Plasmodium falciparum PF3D7_1218900, WD repeat-containing protein, putative

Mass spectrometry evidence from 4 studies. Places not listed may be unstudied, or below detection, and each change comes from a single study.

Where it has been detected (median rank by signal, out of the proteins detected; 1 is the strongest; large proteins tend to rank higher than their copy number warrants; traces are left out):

  cultured cells — rank 1400 of 3800 (2 studies, 780 to 1900)
  stage V gametocytes — rank 1100 of 2300 (1 study)
  asexual blood stage (Plasmodium falciparum with Homo sapiens) — rank 2000 of 5900 (1 study)